TG O-54:2

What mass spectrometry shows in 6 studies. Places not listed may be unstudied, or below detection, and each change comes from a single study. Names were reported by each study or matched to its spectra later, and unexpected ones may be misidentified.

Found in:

- blood plasma (Homo sapiens); 1 study
- HT-1080 cells (Homo sapiens); 1 study
- heart ventricle (Mus musculus); 1 study
- blood plasma (Mus musculus); 1 study

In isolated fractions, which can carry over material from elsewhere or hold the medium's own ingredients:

- skeletal muscle, mitochondria (Homo sapiens); 1 study
- kidney cortex, mitochondria (Rattus norvegicus); 1 study

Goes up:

- alkylglycerol diet vs standard chow, in dilated cardiomyopathy [blood plasma of 26-week-old female mice]: 6.7x (n=7)
- alkylglycerol diet vs standard chow, in non-transgenic mice [blood plasma of 26-week-old female mice]: 5.8x (n=11)
- alkylglycerol diet vs standard chow, in dilated cardiomyopathy [ventricles of 26-week-old female mice]: 50x (n=7)
- alkylglycerol diet vs standard chow, in non-transgenic mice [ventricles of 26-week-old female mice]: 46x (n=11)
- alkylglycerol diet vs standard chow, in dilated cardiomyopathy [ventricles of 26-week-old male mice]: 17x (n=8)
- alkylglycerol diet vs standard chow, in non-transgenic mice [ventricles of 26-week-old male mice]: 29x (n=7)

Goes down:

- lauric acid-rich diet vs normal chow, both with vehicle [plasma of female mice with experimental autoimmune encephalomyelitis]: 4.1x (n=9)
- dilated cardiomyopathy vs non-transgenic, both on standard chow [ventricles of 26-week-old female mice]: 2.3x (n=8)
- dilated cardiomyopathy vs non-transgenic, both on standard chow [ventricles of 26-week-old male mice]: 1.6x (n=7)